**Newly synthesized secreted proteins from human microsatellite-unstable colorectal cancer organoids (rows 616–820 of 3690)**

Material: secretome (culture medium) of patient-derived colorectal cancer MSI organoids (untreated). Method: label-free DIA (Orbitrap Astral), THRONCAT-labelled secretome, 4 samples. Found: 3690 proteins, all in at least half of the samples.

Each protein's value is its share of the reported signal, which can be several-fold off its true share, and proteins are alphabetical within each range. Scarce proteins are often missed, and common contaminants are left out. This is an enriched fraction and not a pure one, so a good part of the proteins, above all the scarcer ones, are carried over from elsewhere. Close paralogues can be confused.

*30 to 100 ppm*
Angiotensin-converting enzyme (ACE) [P12821]: usual location: cell membrane and cytoplasm
Pro-adrenomedullin (ADM) [P35318]: usual location: secreted
Anterior gradient protein 3 (AGR3) [Q8TD06]: usual location: endoplasmic reticulum
Activator of 90 kDa heat shock protein ATPase homolog 1 (AHSA1) [O95433]: usual location: cytoplasm and cytosol
Aldo-keto reductase family 1 member C2 (AKR1C2) [P52895]: usual location: cytoplasm and cytosol
Acidic leucine-rich nuclear phosphoprotein 32 family member A (ANP32A) [P39687]: usual location: nucleus and cytoplasm
Annexin A10 (ANXA10) [Q9UJ72]
Asparagine synthetase [glutamine-hydrolyzing] (ASNS) [P08243]
ATP synthase F(1) complex subunit delta, mitochondrial (ATP5F1D) [P30049]: usual location: mitochondrion
Bone marrow stromal antigen 2 (BST2) [Q10589]: usual location: Golgi and cell membrane
Biotinidase (BTD) [P43251]: usual location: secreted and extracellular space
Complement C1r subcomponent (C1R) [P00736]: usual location: secreted and cell surface
Complement C4-B (C4B/C4A) [P0C0L5]: usual location: secreted and synapse
Carbonic anhydrase 12 (CA12) [O43570]: usual location: membrane and cell membrane
Cell adhesion molecule 4 (CADM4) [Q8NFZ8]: usual location: membrane
Calreticulin (CALR) [P27797]: usual location: endoplasmic reticulum and cytoplasm
Caprin-1 (CAPRIN1) [Q14444]: usual location: cytoplasm and cytoplasmic ribonucleoprotein granule
F-actin-capping protein subunit alpha-1 (CAPZA1) [P52907]: usual location: cytoplasm and cytoskeleton
C-C motif chemokine 20 (CCL20) [P78556]: usual location: secreted
T-complex protein 1 subunit theta (CCT8) [P50990]: usual location: cytoplasm and cytoskeleton
Monocyte differentiation antigen CD14 (CD14) [P08571]: usual location: cell membrane and secreted
CD320 antigen (CD320) [Q9NPF0]: usual location: cell membrane
Hsp90 co-chaperone Cdc37 (CDC37) [Q16543]: usual location: cytoplasm
Coiled-coil-helix-coiled-coil-helix domain-containing protein 2 (CHCHD2/CHCHD2P9) [Q9Y6H1]: usual location: nucleus and mitochondrion
Chitinase domain-containing protein 1 (CHID1) [Q9BWS9]: usual location: secreted and lysosome
Tetranectin (CLEC3B) [P05452]: usual location: secreted
Chloride intracellular channel protein 4 (CLIC4) [Q9Y696]: usual location: cytoplasm and cytoskeleton
Carboxymethylenebutenolidase homolog (CMBL) [Q96DG6]: usual location: cytoplasm and cytosol
CCHC-type zinc finger nucleic acid binding protein (CNBP) [P62633]: usual location: nucleus and cytoplasm
Cytosolic non-specific dipeptidase (CNDP2) [Q96KP4]: usual location: cytoplasm
Calponin-3 (CNN3) [Q15417]
CCR4-NOT transcription complex subunit 1 (CNOT1) [A5YKK6]: usual location: cytoplasm and p-body
Collagen alpha-1(XVIII) chain (COL18A1) [P39060]: usual location: secreted and extracellular space
Collagen alpha-1(III) chain (COL3A1) [P02461]: usual location: secreted and extracellular space
Coatomer subunit beta' (COPB2) [P35606]: usual location: cytoplasm and cytosol
Coronin-1C (CORO1C) [Q9ULV4]: usual location: cell membrane and cell projection
Cytochrome c oxidase assembly protein COX16 homolog, mitochondrial (COX16) [Q9P0S2]: usual location: mitochondrion
Copine-3 (CPNE3) [O75131]: usual location: nucleus and cytoplasm
Probable serine carboxypeptidase CPVL (CPVL) [Q9H3G5]
Protein disulfide isomerase CRELD1 (CRELD1) [Q96HD1]: usual location: membrane
Cysteine and glycine-rich protein 1 (CSRP1) [P21291]: usual location: nucleus
Cleavage stimulation factor subunit 1 (CSTF1) [Q05048]: usual location: nucleus
Cathepsin S (CTSS) [P25774]: usual location: lysosome and secreted
C-X-C motif chemokine 5 (CXCL5) [P42830]: usual location: secreted
Discoidin, CUB and LCCL domain-containing protein 1 (DCBLD1) [Q8N8Z6]: usual location: membrane
Dynactin subunit 2 (DCTN2) [Q13561]: usual location: cytoplasm and cytoskeleton
N(G),N(G)-dimethylarginine dimethylaminohydrolase 1 (DDAH1) [O94760]
DNA damage-binding protein 1 (DDB1) [Q16531]: usual location: cytoplasm and nucleus
Dolichyl-diphosphooligosaccharide--protein glycosyltransferase 48 kDa subunit (DDOST) [P39656]: usual location: endoplasmic reticulum
Dipeptidyl peptidase 4 (DPP4) [P27487]: usual location: secreted and cell membrane
Dihydropyrimidinase (DPYS) [Q14117]
Dihydropyrimidinase-related protein 2 (DPYSL2) [Q16555]: usual location: cytoplasm and cytosol
Deoxyuridine 5'-triphosphate nucleotidohydrolase, mitochondrial (DUT) [P33316]: usual location: nucleus and mitochondrion
Ephrin-A3 (EFNA3) [P52797]: usual location: cell membrane
Eukaryotic translation initiation factor 3 subunit I (EIF3I) [Q13347]: usual location: cytoplasm
Eukaryotic initiation factor 4A-I (EIF4A1) [P60842]: usual location: cytoplasm and perinuclear region
Eukaryotic translation initiation factor 4B (EIF4B) [P23588]
Elongin-B (ELOB) [Q15370]: usual location: nucleus
ER membrane protein complex subunit 10 (EMC10) [Q5UCC4]: usual location: endoplasmic reticulum and secreted
Ephrin type-A receptor 1 (EPHA1) [P21709]: usual location: cell membrane
Endoplasmic reticulum resident protein 29 (ERP29) [P30040]: usual location: endoplasmic reticulum and melanosome
S-formylglutathione hydrolase (ESD) [P10768]: usual location: cytoplasm and cytoplasmic vesicle
RNA-binding protein EWS (EWSR1) [Q01844]: usual location: nucleus and cytoplasm
Fatty acid synthase (FASN) [P49327]: usual location: cytoplasm and melanosome
Fibroblast growth factor 9 (FGF9) [P31371]: usual location: secreted
Peptidyl-prolyl cis-trans isomerase FKBP4 (FKBP4) [Q02790]: usual location: cytoplasm and cytosol
Fos-related antigen 2 (FOSL2) [P15408]: usual location: nucleus
Extracellular matrix organizing protein FRAS1 (FRAS1) [Q86XX4]: usual location: cell membrane
Furin (FURIN) [P09958]: usual location: Golgi and cell membrane
Frizzled-6 (FZD6) [O60353]: usual location: membrane and cell membrane
Lysosomal alpha-glucosidase (GAA) [P10253]: usual location: lysosome
N-acetylgalactosaminyltransferase 7 (GALNT7) [Q86SF2]: usual location: Golgi
Neutral alpha-glucosidase AB (GANAB) [Q14697]: usual location: endoplasmic reticulum and Golgi
Lysophospholipase D GDPD3 (GDPD3) [Q7L5L3]: usual location: membrane and cytoplasm
Alpha-galactosidase A (GLA) [P06280]: usual location: lysosome
Beta-galactosidase (GLB1) [P16278]: usual location: lysosome and cytoplasm
Golgi apparatus protein 1 (GLG1) [Q92896]: usual location: Golgi and cytoplasm
Glyoxalase domain-containing protein 4 (GLOD4) [Q9HC38]: usual location: mitochondrion
Glutaredoxin-3 (GLRX3) [O76003]: usual location: cytoplasm and cytosol
Guanine nucleotide-binding protein G(I)/G(S)/G(T) subunit beta-1 (GNB1/GNB2) [P62873]
Glucosamine-6-phosphate deaminase 1 (GNPDA1) [P46926]: usual location: cytoplasm
N-acetylglucosamine-6-sulfatase (GNS) [P15586]: usual location: lysosome
Aspartate aminotransferase, mitochondrial (GOT2) [P00505]: usual location: mitochondrion and cell membrane
Growth factor receptor-bound protein 2 (GRB2) [P62993]: usual location: nucleus and cytoplasm
Glutathione synthetase (GSS) [P48637]
Guanylin (GUCA2A) [Q02747]: usual location: secreted
High mobility group protein B1 (HMGB1) [P09429]: usual location: nucleus and chromosome
High mobility group protein B2 (HMGB2) [P26583]: usual location: nucleus and chromosome
Heterogeneous nuclear ribonucleoprotein F (HNRNPF) [P52597]: usual location: nucleus and nucleoplasm
Hypoxanthine-guanine phosphoribosyltransferase (HPRT1) [P00492]: usual location: cytoplasm
Heat shock 70 kDa protein 4 (HSPA4) [P34932]: usual location: cytoplasm
Intercellular adhesion molecule 2 (ICAM2) [P13598]: usual location: membrane and cell projection
Insulin-like growth factor 2 (IGF2) [P01344]: usual location: secreted
Cation-independent mannose-6-phosphate receptor (IGF2R) [P11717]: usual location: Golgi and endosome membrane
Inositol monophosphatase 2 (IMPA2) [O14732]: usual location: cytoplasm
Integral membrane protein 2B (ITM2B) [Q9Y287]: usual location: Golgi and cell membrane
Involucrin (IVL) [P07476]: usual location: cytoplasm
Jupiter microtubule associated homolog 1 (JPT1) [Q9UK76]: usual location: nucleus and cytoplasm
Far upstream element-binding protein 2 (KHSRP) [Q92945]: usual location: nucleus and cytoplasm
Dyslexia-associated protein KIAA0319-like protein (KIAA0319L) [Q8IZA0]: usual location: cytoplasmic granule membrane and Golgi
Laminin subunit beta-2 (LAMB2) [P55268]: usual location: secreted and extracellular space
Lysosomal acid lipase/cholesteryl ester hydrolase (LIPA) [P38571]: usual location: lysosome
Acyl-protein thioesterase 1 (LYPLA1) [O75608]: usual location: cytoplasm and cell membrane
Endoplasmic reticulum mannosyl-oligosaccharide 1,2-alpha-mannosidase (MAN1B1) [Q9UKM7]: usual location: endoplasmic reticulum
S-adenosylmethionine synthase isoform type-2 (MAT2A) [P31153]
DNA replication licensing factor MCM3 (MCM3) [P25205]: usual location: nucleus and chromosome
MHC class I polypeptide-related sequence B (MICB) [Q29980]: usual location: cell membrane
Proliferation marker protein Ki-67 (MKI67) [P46013]: usual location: chromosome and nucleus
Malectin (MLEC) [Q14165]: usual location: endoplasmic reticulum
Matrilysin (MMP7) [P09237]: usual location: secreted and extracellular space
S-methyl-5'-thioadenosine phosphorylase (MTAP) [Q13126]: usual location: cytoplasm and nucleus
Mucin-5B (MUC5B) [Q9HC84]: usual location: secreted
Myosin-9 (MYH9) [P35579]: usual location: cytoplasm and cytoskeleton
Myosin regulatory light chain 12B (MYL12B/MYL12A) [O14950]
Myosin regulatory light polypeptide 9 (MYL9/MYL12B/MYL12A) [P24844]: usual location: cytoplasm and cytoskeleton
Myosin light chain kinase, smooth muscle (MYLK) [Q15746]: usual location: cytoplasm and cell projection
Nucleosome assembly protein 1-like 1 (NAP1L1) [P55209]: usual location: nucleus and melanosome
NAD(P)H-hydrate epimerase (NAXE) [Q8NCW5]: usual location: mitochondrion and secreted
Nuclear ubiquitous casein and cyclin-dependent kinase substrate 1 (NUCKS1) [Q9H1E3]: usual location: nucleus and chromosome
Nuclear migration protein nudC (NUDC) [Q9Y266]: usual location: cytoplasm and cytoskeleton
Obg-like ATPase 1 (OLA1) [Q9NTK5]: usual location: cytoplasm and nucleus
Protein OS-9 (OS9) [Q13438]: usual location: endoplasmic reticulum
Proliferation-associated protein 2G4 (PA2G4) [Q9UQ80]: usual location: cytoplasm and nucleus
Platelet-activating factor acetylhydrolase IB subunit alpha2 (PAFAH1B2) [P68402]: usual location: cytoplasm
Poly [ADP-ribose] polymerase 1 (PARP1) [P09874]: usual location: chromosome and nucleus
Pterin-4-alpha-carbinolamine dehydratase (PCBD1) [P61457]: usual location: cytoplasm and nucleus
Protocadherin beta-13 (PCDHB13) [Q9Y5F0]: usual location: cell membrane
Programmed cell death protein 5 (PDCD5) [O14737]
6-phosphogluconolactonase (PGLS) [O95336]: usual location: cytoplasm
Phosphatidylinositol 3-kinase catalytic subunit type 3 (PIK3C3) [Q8NEB9]: usual location: midbody and late endosome
PITH domain-containing protein 1 (PITHD1) [Q9GZP4]: usual location: cytoplasm
Putative phospholipase B-like 2 (PLBD2) [Q8NHP8]: usual location: lysosome
Phospholipid transfer protein (PLTP) [P55058]: usual location: secreted and nucleus
Inorganic pyrophosphatase 2, mitochondrial (PPA2) [Q9H2U2]: usual location: mitochondrion
Periplakin (PPL) [O60437]: usual location: cell junction and desmosome
Lysosomal Pro-X carboxypeptidase (PRCP) [P42785]: usual location: lysosome
Thioredoxin-dependent peroxide reductase, mitochondrial (PRDX3) [P30048]: usual location: mitochondrion and cytoplasm
Protein arginine N-methyltransferase 1 (PRMT1) [Q99873]: usual location: nucleus and nucleoplasm
Proline-rich protein 4 (PRR4) [Q16378]: usual location: secreted
Proteasome subunit alpha type-2 (PSMA2) [P25787]: usual location: cytoplasm and nucleus
Proteasome subunit beta type-5 (PSMB5) [P28074]: usual location: cytoplasm and nucleus
Proteasome activator complex subunit 1 (PSME1) [Q06323]
Serine/threonine-protein phosphatase 2A activator (PTPA) [Q15257]: usual location: cytoplasm and nucleus
Peroxidasin homolog (PXDN) [Q92626]: usual location: secreted and extracellular space
Ras-related protein Rab-11B (RAB11B/RAB11A) [Q15907]: usual location: recycling endosome membrane and cytoplasmic vesicle
Ras-related protein Rab-7a (RAB7A) [P51149]: usual location: cytoplasmic vesicle and phagosome membrane
Retinoic acid receptor responder protein 2 (RARRES2) [Q99969]: usual location: secreted
RNA-binding protein 3 (RBM3) [P98179]: usual location: nucleus and cytoplasm
RNA-binding motif protein, X chromosome (RBMX) [P38159]: usual location: nucleus
Transforming protein RhoA (RHOA/RHOC) [P61586]: usual location: cell membrane and cytoplasm
Ribonuclease inhibitor (RNH1) [P13489]: usual location: cytoplasm and nucleus
RNA-binding protein RO60 (RO60) [P10155]: usual location: cytoplasm
Large ribosomal subunit protein uL22 (RPL17) [P18621]: usual location: cytoplasm
Large ribosomal subunit protein eL18 (RPL18) [Q07020]: usual location: cytoplasm and cytosol
Large ribosomal subunit protein eL19 (RPL19) [P84098]: usual location: cytoplasm
Large ribosomal subunit protein eL22 (RPL22) [P35268]: usual location: cytoplasm
Large ribosomal subunit protein uL23 (RPL23A) [P62750]: usual location: cytoplasm and nucleus
Large ribosomal subunit protein eL31 (RPL31) [P62899]: usual location: cytoplasm
Large ribosomal subunit protein uL29 (RPL35) [P42766]: usual location: cytoplasm
Large ribosomal subunit protein eL8 (RPL7A) [P62424]: usual location: cytoplasm
Large ribosomal subunit protein uL10 (RPLP0/RPLP0P6) [P05388]: usual location: nucleus and cytoplasm
Small ribosomal subunit protein eS19 (RPS19) [P39019]: usual location: cytoplasm and nucleus
Small ribosomal subunit protein uS5 (RPS2) [P15880]: usual location: cytoplasm and nucleus
Small ribosomal subunit protein uS4 (RPS9) [P46781]: usual location: cytoplasm and nucleus
Neuroendocrine protein 7B2 (SCG5) [P05408]: usual location: secreted
Retinoid-inducible serine carboxypeptidase (SCPEP1) [Q9HB40]: usual location: secreted
Secreted and transmembrane protein 1 (SECTM1) [Q8WVN6]: usual location: cell membrane and secreted
SERPINE1 mRNA-binding protein 1 (SERBP1) [Q8NC51]: usual location: cytoplasm and nucleus
Serpin A12 (SERPINA12) [Q8IW75]: usual location: secreted
Plasminogen activator inhibitor 2 (SERPINB2) [P05120]: usual location: cytoplasm and secreted
Serpin B8 (SERPINB8) [P50452]: usual location: cytoplasm
Plasminogen activator inhibitor 1 (SERPINE1) [P05121]: usual location: secreted
Splicing factor 3B subunit 1 (SF3B1) [O75533]: usual location: nucleus
SH3 domain-binding glutamic acid-rich-like protein 3 (SH3BGRL3) [Q9H299]: usual location: cytoplasm and cytosol
S-phase kinase-associated protein 1 (SKP1) [P63208]
ADP/ATP translocase 2 (SLC25A5/SLC25A4/SLC25A6/…) [P05141]: usual location: mitochondrion and membrane
Structural maintenance of chromosomes protein 1A (SMC1A) [Q14683]: usual location: nucleus and chromosome
Small nuclear ribonucleoprotein-associated proteins B and B' (SNRPB/SNRPN) [P14678]: usual location: cytoplasm and cytosol
Small nuclear ribonucleoprotein Sm D3 (SNRPD3) [P62318]: usual location: cytoplasm and cytosol
Sortilin (SORT1) [Q99523]: usual location: Golgi and endosome membrane
Sclerostin domain-containing protein 1 (SOSTDC1) [Q6X4U4]: usual location: secreted
Spectrin alpha chain, non-erythrocytic 1 (SPTAN1) [Q13813]: usual location: cytoplasm and cytoskeleton
Spectrin beta chain, non-erythrocytic 1 (SPTBN1) [Q01082]: usual location: cytoplasm and cytoskeleton
SRC kinase signaling inhibitor 1 (SRCIN1) [Q9C0H9]: usual location: cytoplasm and cytoskeleton
Signal recognition particle 9 kDa protein (SRP9) [P49458]: usual location: cytoplasm
Serine-threonine kinase receptor-associated protein (STRAP) [Q9Y3F4]: usual location: cytoplasm and nucleus
Sulfotransferase 2B1 (SULT2B1) [O00204]: usual location: cytoplasm and cytosol
Small ubiquitin-related modifier 5 (SUMO1P1/SUMO1) [G2XKQ0]: usual location: nucleus
Heterogeneous nuclear ribonucleoprotein Q (SYNCRIP) [O60506]: usual location: cytoplasm and microsome
Transport and Golgi organization protein 2 homolog (TANGO2) [Q6ICL3]: usual location: cytoplasm and mitochondrion
Tubulin-specific chaperone A (TBCA) [O75347]: usual location: cytoplasm and cytoskeleton
Thimet oligopeptidase (THOP1) [P52888]: usual location: cytoplasm
Thrombospondin type-1 domain-containing protein 4 (THSD4) [Q6ZMP0]: usual location: secreted and extracellular space
Transmembrane emp24 domain-containing protein 9 (TMED9) [Q9BVK6]: usual location: endoplasmic reticulum and Golgi
Lamina-associated polypeptide 2, isoforms beta/gamma (TMPO) [P42167]: usual location: nucleus and cytoplasm
Tumor protein D54 (TPD52L2) [O43399]
Twinfilin-1 (TWF1) [Q12792]: usual location: cytoplasm and cytoskeleton
Thioredoxin domain-containing protein 12 (TXNDC12) [O95881]: usual location: endoplasmic reticulum
Ubiquitin-conjugating enzyme E2 K (UBE2K) [P61086]: usual location: cytoplasm
Ubiquitin carboxyl-terminal hydrolase isozyme L1 (UCHL1) [P09936]: usual location: cytoplasm and endoplasmic reticulum
Ubiquitin carboxyl-terminal hydrolase isozyme L3 (UCHL3) [P15374]: usual location: cytoplasm
Neurosecretory protein VGF (VGF) [O15240]: usual location: secreted and cytoplasmic vesicle
WD repeat-containing protein 1 (WDR1) [O75083]: usual location: cytoplasm and cytoskeleton
X-ray repair cross-complementing protein 6 (XRCC6) [P12956]: usual location: nucleus and chromosome
Pancreatic adenocarcinoma up-regulated factor (ZG16B) [Q96DA0]: usual location: secreted and cytoplasm